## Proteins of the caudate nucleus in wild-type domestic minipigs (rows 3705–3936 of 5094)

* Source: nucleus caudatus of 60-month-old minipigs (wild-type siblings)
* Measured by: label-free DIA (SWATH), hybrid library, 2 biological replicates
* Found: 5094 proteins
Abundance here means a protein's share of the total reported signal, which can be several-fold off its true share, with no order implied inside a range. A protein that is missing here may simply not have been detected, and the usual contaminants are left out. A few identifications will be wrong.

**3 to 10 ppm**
Protein prune homolog 2 (A0A286ZRA1); A0A8W4FC76; ATP-binding cassette sub-family F member 2 (ABCF2); Acyl-coenzyme A thioesterase 8 (ACOT8); Double-stranded RNA-specific adenosine deaminase (ADAR); Pituitary adenylate cyclase-activating polypeptide type I receptor (ADCYAP1R1); ArfGAP with FG repeats 2 (AGFG2); Protein argonaute-1 (AGO3); Ferroptosis suppressor protein 1 (AIFM2); A-kinase anchor protein 10, mitochondrial (AKAP10); A-kinase anchoring protein 7 (AKAP7); Aldo-keto reductase (AKR1C8).
RAC-alpha serine/threonine-protein kinase (AKT1); AKT1 substrate 1 (AKT1S1); Aminomethyltransferase (AMT); Anoctamin (ANO3); Amyloid beta protein binding family A member 2 (APBA2); ADP ribosylation factor like GTPase 10 (ARL10); Arginyl-tRNA--protein transferase 1 (ATE1); Autophagy related 2B (ATG2B); ubiquitinyl hydrolase 1 (ATXN3); BLOC-1-related complex subunit 6 (BORCS6); Lys-63-specific deubiquitinase (BRCC3); Proteasome assembly chaperone 1 (BRWD1).
BSD domain containing 1 (BSDC1); eIF5-mimic protein 1 (BZW2); Complement C1q tumor necrosis factor-related protein 4 (C1QTNF4); Caspase-3 (CASP3); E3 ubiquitin-protein ligase CBL (CBL); Cystathionine beta-synthase (CBS); Chromobox 5 (CBX5); Cell division cycle and apoptosis regulator protein 1 (CCAR1); PAT complex subunit CCDC47 (CCDC47); Coiled-coil domain containing 91 (CCDC91); Cholecystokinin (CCK); CD58 molecule (CD58).
CUGBP Elav-like family member 4 (CELF4); Muscarinic acetylcholine receptor M1 (CHRM1); Chloride channel CLIC-like protein 1 (CLCC1); Calsyntenin-3 (CLSTN3); Clavesin-1 (CLVS1); Metal transporter (CNNM2); CCR4-NOT transcription complex subunit 3 (CNOT3); Contactin associated protein family member 5 (CNTNAP5); Collectin-12 (COLEC12); COMM domain containing 4 (COMMD4); COMM domain containing 8 (COMMD8); Coenzyme Q-binding protein COQ10 homolog B, mitochondrial (COQ10B).
Cytochrome c oxidase assembly homolog COX15 (COX15); Cytochrome c oxidase copper chaperone (COX17); Cytoplasmic polyadenylation element binding protein 3 (CPEB3); Cytokine receptor-like factor 3 (CRLF3); Cysteine and glycine-rich protein 2 (CSRP2); Cleavage stimulation factor subunit 3 (CSTF3); Transmembrane ascorbate-dependent reductase CYB561 (CYB561); Diacylglycerol lipase-alpha (DAGLA); DCC netrin 1 receptor (DCC); Deoxyribose-phosphate aldolase (DERA); DERPC proline and glycine rich nuclear protein (DERPC); 7-dehydrocholesterol reductase (DHCR7).
2-(3-amino-3-carboxypropyl)histidine synthase subunit 2 (DPH2); Dr1-associated corepressor (DRAP1); EGF like repeats and discoidin domains 3 (EDIL3); Selenocysteine-specific elongation factor (EEFSEC); Elongation factor-like GTPase 1 (EFL1); Protein EFR3 homolog A (EFR3A); Eukaryotic translation initiation factor 4C (EIF1AX); Translation initiation factor eIF2B subunit beta (EIF2B2); EGF domain-specific O-linked N-acetylglucosamine transferase (EOGT); Protein 4.1 (EPB41); Erbin (ERBIN); Ethanolamine-phosphate phospho-lyase (ETNPPL).
FAS-associated death domain protein (FADD); FAM3 metabolism regulating signaling molecule C (FAM3C); F-box and leucine rich repeat protein 20 (FBXL20); peptidylprolyl isomerase (FKBP9); FAD synthase (FLAD1); Folate binding protein (FOLR2); FRY microtubule binding protein (FRY); Alpha-ketoglutarate-dependent dioxygenase FTO (FTO); FUN14 domain containing 1 (FUNDC1); Gamma-aminobutyric acid receptor subunit beta-1 (GABRB1); Galactose-1-phosphate uridylyltransferase (GALT); Glyceraldehyde-3-phosphate dehydrogenase (GAPDHS).
Vitamin D-binding protein (GC); Glutamate receptor (GRIK2); G1 to S phase transition 2 (GSPT2); GTP-binding protein 1 (GTPBP1); glycogenin glucosyltransferase (GYG2); Hyperpolarization activated cyclic nucleotide gated potassium channel 1 (HCN1); 5'-deoxynucleotidase HDDC2 (HDDC2); HDGF like 3 (HDGFL3); E3 ubiquitin-protein ligase HECTD3 (HECTD3); Protein Hikeshi (HIKESHI); Homer protein homolog 2 (HOMER2); Protein IMPACT (IMPACT).
Inositol polyphosphate-5-phosphatase F (INPP5F); Inositol polyphosphate 5-phosphatase K (INPP5K); Integrin alpha-3 (ITGA3); Mast/stem cell growth factor receptor Kit (KIT); Ragulator complex protein LAMTOR3 (LAMTOR3); LIM and senescent cell antigen-like-containing domain protein (LIMS2); Leucine rich repeat and Ig domain containing 2 (LINGO2); DUF4939 domain-containing protein (LOC100518170); Leucine rich repeats and immunoglobulin like domains 1 (LRIG1); Leucine rich repeat containing 20 (LRRC20); Leucine rich repeats and transmembrane domains 2 (LRTM2); U6 snRNA-associated Sm-like protein LSm4 (LSM4).
Core histone macro-H2A (MACROH2A2); Membrane-associated guanylate kinase, WW and PDZ domain-containing protein 1 (MAGI1); Matrix AAA peptidase interacting protein 1 (MAIP1); mitogen-activated protein kinase kinase (MAP2K3); Mitogen-activated protein kinase kinase kinase kinase (MAP4K2); Stress-activated protein kinase JNK (MAPK8); MAPK regulated corepressor interacting protein 1 (MCRIP1); Magnesium-dependent phosphatase 1 (MDP1); Methionine aminopeptidase (METAP1D); GATOR2 complex protein MIOS (MIOS); Metabolism of cobalamin associated A (MMAA); Corrinoid adenosyltransferase MMAB (MMAB).
Myelin associated oligodendrocyte basic protein (MOBP); MAGUK p55 scaffold protein 7 (MPP7); Large ribosomal subunit protein uL13m (MRPL13); Large ribosomal subunit protein bL17m (MRPL17); Large ribosomal subunit protein uL23m (MRPL23); Large ribosomal subunit protein mL37 (MRPL37); Large ribosomal subunit protein uL4m (MRPL4); Mitochondrial ribosomal protein S22 (MRPS22); 39S ribosomal protein S30, mitochondrial (MRPS30); Small ribosomal subunit protein bS6m (MRPS6); Small ribosomal subunit protein uS7m (MRPS7); Methylenetetrahydrofolate reductase (MTHFR).
NADH dehydrogenase [ubiquinone] 1 alpha subcomplex subunit 1 (NDUFA1); Nipsnap homolog 3B (NIPSNAP3A); NF-kappa-B inhibitor-interacting Ras-like protein 1 isoform X1 (NKIRAS1); COMM domain containing 7 (NOL4L); Nuclear receptor-binding protein 2 (NRBP2); Cancer-related nucleoside-triphosphatase isoform 1 (NTPCR); Neurotensin/neuromedin N (NTS); NudC domain-containing protein 2 (NUDCD2); 8-oxo-dGDP phosphatase NUDT18 (NUDT18); Nuclear pore glycoprotein p62 (NUP62); 2'-5' oligoadenylate synthase (OAS2); Opioid growth factor receptor like 1 (OGFRL1).
Oxysterol-binding protein (OSBPL6); ubiquitinyl hydrolase 1 (OTUD7A); Purinergic receptor P2Y12 (P2RY12); Protein PALS1 (PALS1); Protocadherin 9 (PCDH9); Peroxisomal membrane protein PEX14 (PEX14); Phosphorylase b kinase regulatory subunit (PHKA2); phosphorylase kinase (PHKG2); GPI transamidase component PIG-T isoform 1 (PIGT); Phosphatidylinositol 4,5-bisphosphate 3-kinase catalytic subunit alpha isoform (PIK3CA); Phosphatidylinositol-4,5-bisphosphate 4-phosphatase (PIP4P1); Phosphomannomutase (PMM2).
Calcium-independent phospholipase A2-gamma (PNPLA8); Protoporphyrinogen oxidase (PPOX); E3 ubiquitin-protein ligase PPP1R11 (PPP1R11); Protein phosphatase 1 regulatory subunit 3F (PPP1R3F); 5'-AMP-activated protein kinase subunit beta-1 (PRKAB1); U4/U6 small nuclear ribonucleoprotein Prp31 (PRPF31); Hypoxanthine phosphoribosyltransferase (PRTFDC1); Phosphoserine phosphatase (PSPH); PYM homolog 1, exon junction complex associated factor (PYM1); small monomeric GTPase (RAB8B); small monomeric GTPase (RAB9B); Rab GTPase-activating protein 1-like (RABGAP1L).
mRNA export factor (RAE1); Ran-binding protein 6 (RANBP6); RAN binding protein 9 (RANBP9); RB binding protein 7, chromatin remodeling factor (RBBP7); Rabenosyn, RAB effector (RBSN); Raftlin, lipid raft linker 1 (RFTN1); Synembryn (RIC8A); Ribonuclease T2 (RNASET2); E3 ubiquitin-protein ligase RNF126 (RNF126); Large ribosomal subunit protein eL39 (RPL39); Ribosomal protein S6 kinase (RPS6KB1); Ribosome-binding protein 1 (RRBP1).
Reticulon 4 receptor (RTN4R); RWD domain-containing protein 1 (RWDD1); Thialysine N-epsilon-acetyltransferase (SAT2); Secretory carrier-associated membrane protein (SCAMP2); Secretory carrier-associated membrane protein (SCAMP4); Selenocysteine lyase (SCLY); Succinate dehydrogenase assembly factor 2, mitochondrial (SDHAF2); Signal peptidase complex catalytic subunit SEC11 (SEC11A); Protein transport protein SEC23 (SEC23B); Protein transport protein Sec61 subunit beta (SEC61B); Shisa family member 7 (SHISA7); Monocarboxylate transporter 8 (SLC16A2).
Amino acid transporter (SLC1A6); Solute carrier family 25 member 51 (SLC25A51); Anion exchange protein (SLC4A3); High affinity choline transporter 1 (SLC5A7); Mothers against decapentaplegic homolog 3 (SMAD3); Structural maintenance of chromosomes protein (SMC1A); Stannin (SNN); SOS Ras/Rac guanine nucleotide exchange factor 1 (SOS1); Signal peptidase complex subunit 1 (SPCS1); Signal recognition particle 14 kDa protein (SRP14); START domain-containing protein 10 (STARD10); Double-stranded RNA-binding protein Staufen homolog 2 (STAU2).
Syntaxin 6 (STX6); TBC1 domain family member 13 (TBC1D13); TBC1 domain family member 5 (TBC1D5); Tectonin beta-propeller repeat containing 2 (TECPR2); Teneurin-3 (TENM3); Transcription factor CP2 (TFCP2); Mitochondrial import inner membrane translocase subunit (TIMM10B); TLE family member 4, transcriptional corepressor (TLE4); Transmembrane 9 superfamily member (TM9SF4); Transmembrane protein 222 (TMEM222); Transmembrane protein 47 (TMEM47); Trafficking protein particle complex subunit 2-like protein (TRAPPC2L).
E3 ubiquitin/ISG15 ligase TRIM25 (TRIM25); tRNA (guanine(26)-N(2))-dimethyltransferase (TRMT1); Tetraspanin (TSPAN7); Tetratricopeptide repeat protein 19, mitochondrial (TTC19); Gamma-tubulin complex component (TUBGCP2); U2 snRNP-associated SURP motif-containing protein (U2SURP); E2 NEDD8-conjugating enzyme (UBE2F); Ubiquitin-conjugating enzyme E2 H (UBE2H); E2 ubiquitin-conjugating enzyme (UBE2Q1); Regulator of nonsense transcripts 2 (UPF2); Cytochrome b-c1 complex subunit 10 (UQCR11); von Willebrand factor (VWF).
WD repeat-containing protein 81 (WDR81); EEF1A lysine methyltransferase 1 (XPO4); Palmitoyltransferase (ZDHHC20); Zinc finger RNA-binding protein (ZFR).